Title: Lipid composition of fasting human blood plasma measured by reversed-phase LC-MS in positive ion mode

Blood plasma was drawn from healthy adults in the fasting state, just before they ate a test meal containing a control fat, as part of a crossover nutritional study. Lipids were extracted with cold methanol and methyl tert-butyl ether and measured by reversed-phase liquid chromatography with high-resolution mass spectrometry in positive ion mode. Amounts were estimated against odd-chain and deuterated internal standards.

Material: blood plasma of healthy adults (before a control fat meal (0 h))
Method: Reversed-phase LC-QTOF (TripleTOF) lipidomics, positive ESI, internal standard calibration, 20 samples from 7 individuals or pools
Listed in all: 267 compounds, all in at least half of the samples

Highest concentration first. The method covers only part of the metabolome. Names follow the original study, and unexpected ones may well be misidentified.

PC 34:2
PC 36:2
PC 36:4
PC 34:1
TG 52:2
TG 52:3
CE 18:2
PC 36:3
PC 38:4
CE 20:4
PC 38:6
SM 34:1;O2
TG 52:4
TG 54:4
TG 54:3
TG 50:2
PC 38:5
TG 50:1
LPC 16:0
PC 38:3
PC 36:1
TG 54:5
CE 14:0
TG 50:3
CE 18:1
SM 42:2;O2
PC 40:6
LPC 18:2
CE 16:0
PC 32:1
SM 40:1;O2
LPC 18:0
PC 36:5
PC O-38:5
PC 35:2
TG 54:2
SM 42:3;O2
PC 32:0
SM 40:2;O2
SM 36:2;O2
TG 48:1
SM 36:1;O2
CE 18:3
TG 52:1
PC P-36:4 or PC O-36:5
PC 34:3
TG 54:6
LPC 18:1
SM 42:1;O2
PC 40:5
SM 38:1;O2
SM 34:2;O2
TG 56:7
TG 56:6
PC O-38:4
TG 64:2
CE 20:3
TG 56:5
PC P-34:2 or PC O-34:3
TG 48:2
PC 40:7
SM 32:1;O2
SM 41:1;O2
CE 20:5
TG 51:2
CE 22:6
SM 41:2;O2
TG 48:0
CE 16:1
TG 52:5
PC 30:0
PC 33:2
TG 53:3
PC O-38:6 or PC P-38:5
TG 51:3
PC 32:2
TG 53:2
SM 33:1;O2
PC 33:1
TG 50:4
PC O-34:2
SM 38:2;O2
LPC 20:4
SM 39:1;O2
PC 34:0
PC 35:1
TG 56:8
PC 40:4
SM 34:0
PC 37:4
PC 38:2
TG 54:0
TG 49:1
PC O-32:0
TG 49:2
DG 36:3
TG 53:4
TG 48:3
DG 36:2
PE P-38:4 or PE O-38:5
Cer 42:1;O2
PE 38:4
TG 46:1
PC O-36:2
TG 46:0
TG 56:4
PC 35:4
TG 51:1
PC P-40:4 or PC O-40:5
PC O-44:5 or PC P-44:4
PC O-36:3
TG 52:0
PC 34:4
TG 54:7
PC 35:3
CE 18:0
CE 22:2
TG 54:1
PC P-42:4 or PC O-42:5
TG 56:3
PC O-40:7
LPC 20:3
PE P-36:4 or PE O-36:5
PC 37:2
TG 58:8
SM 43:2;O2
PC P-40:3 or PC O-40:4
LPE 22:3
PC 40:8
TG 51:4
PC O-40:6 or PC P-40:5
DG 34:0
Cer 42:2;O2
DG 34:1
TG 58:9
PE O-38:6
PC O-42:6 or PC P-42:5
PC 31:0
DG 36:0
LPC 16:1
TG 46:2
TG 44:0
PC 37:5
Cer 40:1;O2
PC 33:0
PE 38:6
Cer 41:1;O2
PC 37:6
Hex2Cer 34:1;O2
TG 58:6
DG 32:0
DG 36:4
PE 36:4
SM 36:0;O2
TG 56:0
SM 32:2;O2
TG 52:6
PE O-36:3
PC 36:6
PC 38:1
SM 43:1;O2
PC 38:7
DG 34:2
PC O-36:6
TG 50:5
PC O-34:0
LPC 14:0
TG 40:0
TG 49:3
LPC 15:0
TG 42:0
TG 56:2
PE 34:2
PC 39:4
TG 53:1
PC O-38:7 or PC P-38:6
SM 36:3;O2
PC O-40:7 or PC P-40:6
SM 40:0;O2
TG 48:4
TG 55:3
SM 30:1;O2
TG 56:1
HexCer 42:1;O2
TG 58:10
TG 44:1
TG 58:2
CAR 10:0
TG 50:0
TG 58:1
PC O-42:3 or PC P-42:2
PC 42:10
PE O-40:6 or PE P-40:5
CAR 18:1
PC 28:0
SM 32:0;O2
TG 60:2
HexCer 40:1;O2
TG 49:0
DG 38:5
PE O-40:5 or PE P-40:4
CAR 12:0
LPE 18:2
LPC 22:5
DG 36:1
LPC 20:5
LPC 18:3
PE 36:1
PC 31:1
PC O-32:2
LPE 20:4
HexCer 42:2;O2
DG 32:1
TG 58:5
TG 46:3
TG 53:0
PE 36:2
TG 55:2
LPE 18:0
TG 60:1
CAR 18:2
PE O-34:2 or PE P-34:1
TG 56:9
PE O-36:2 or PE P-36:1
CAR 12:1
DG 34:3
Cer 34:1;O2
TG 60:3
DG 38:6
TG 57:1
CAR 14:2
Cer 38:1;O2
TG 58:4
CAR 18:0
TG 44:2
TG 58:3
TG 51:5
TG 55:1
TG 54:8
LPE 22:6
TG 62:2
TG 58:0
TG 59:2
TG 60:6
TG 57:2
TG 42:1
TG 62:3
Cer 36:1;O2
DG 36:5
CE 20:2
TG 50:6
TG 60:4
TG 56:10
TG 48:5
TG 62:4
TG 59:3
TG 46:4
TG 40:1
TG 60:5
TG 42:2
TG 64:4
TG 48:6
DG 36:6
TG 46:5
TG 42:3
TG 54:9
TG 64:3  detected in 18 of 20

Phosphatidylcholines lead the list, with PC 34:2, PC 36:2, PC 36:4 and PC 34:1 on top. TG 52:2 and TG 52:3 are the main triacylglycerols and CE 18:2 the main cholesteryl ester, as expected for human plasma. Comparisons across lipid classes rest on a few class-level internal standards, so rankings between classes are approximate. The 20 replicates are repeat test days from only 7 individuals.